Title: fdnG – Formate dehydrogenase, nitrate-inducible, major subunit, Escherichia coli

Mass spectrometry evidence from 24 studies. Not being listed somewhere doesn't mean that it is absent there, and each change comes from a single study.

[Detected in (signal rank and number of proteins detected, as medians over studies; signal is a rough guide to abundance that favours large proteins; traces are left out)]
- cultured cells; #810 of 2100 (20 studies, middle half 540 to 1000)
- cultured cells (Escherichia coli with Escherichia virus T7); #1200 of 2700 (1 study)
- cultured cells (Escherichia coli with Escherichia phage hildybeyeler); #1300 of 2400 (1 study)

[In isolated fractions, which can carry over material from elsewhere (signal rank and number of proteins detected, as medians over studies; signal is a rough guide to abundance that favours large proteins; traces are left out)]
- cultured cells, membrane vesicles, gradient fraction 4; #38 of 2000 (1 study)
- cultured cells, membrane vesicles, gradient fraction 5; #41 of 2000 (1 study)
- cultured cells, membrane vesicles, gradient fraction 6; #53 of 2000 (1 study)
- cultured cells, membrane vesicles, gradient fraction 3; #55 of 1600 (1 study)
- cultured cells, Tris/Triton X-100-soluble fraction; #45 of 820 (1 study)
- cultured cells, membranes; #79 of 2000 (1 study)
- cultured cells, membrane vesicles, gradient fraction 7; #88 of 2000 (1 study)
- cultured cells, membrane vesicles, gradient fraction 11; #130 of 1900 (1 study)
- cultured cells, membrane vesicles, gradient fraction 8; #180 of 2000 (1 study)

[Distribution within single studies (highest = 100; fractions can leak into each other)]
- fractions of cultured cells: membrane vesicles, gradient fraction 4 100, membrane vesicles, gradient fraction 5 81, membrane vesicles, gradient fraction 3 78, membrane vesicles, gradient fraction 6 63, down to membrane vesicles 29

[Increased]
- mnmA deletion vs wild type, in Escherichia coli BW25113 cells grown anaerobically in LB with nitrate: 1.6x (n=3)
- tolC ybjP double deletion vs wild type, exponential phase, in Escherichia coli BW25113 cells grown in Mueller Hinton broth, exponential phase: 2x (n=3)

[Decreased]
- L31 deletion vs wild type, in Escherichia coli K-12 MG1655 cells: 5.3x (n=3)
- MiaA overexpression vs empty vector, both with 1 mM IPTG, in extraintestinal pathogenic Escherichia coli strain UTI89 grown in LB to mid-log phase: 1.8x (n=3)
- early stationary phase vs exponential phase, in Escherichia coli K-12 DH5α cells grown in M9LB medium: 2.8x (n=3)
- nitroxoline-resistant mutant M10 vs wild type, in Escherichia coli ATCC 25922 grown to early stationary phase in Mueller-Hinton broth: 2.8x (n=4)
- tsp deletion vs wild type, in Escherichia coli K-12 MG1655 cells in late stationary phase LB culture: 1.5x (n=3)

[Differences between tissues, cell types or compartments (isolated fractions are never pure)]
- Tris/Triton X-100-soluble fraction vs Tris-soluble fraction, in Escherichia coli K-12 MG1655 cells grown in LB to early stationary phase: quantified only in Triton-soluble (n=3)
- Tris/SDS-soluble fraction vs Tris-soluble fraction, in Escherichia coli K-12 MG1655 cells grown in LB to early stationary phase: quantified only in SDS-soluble (n=3)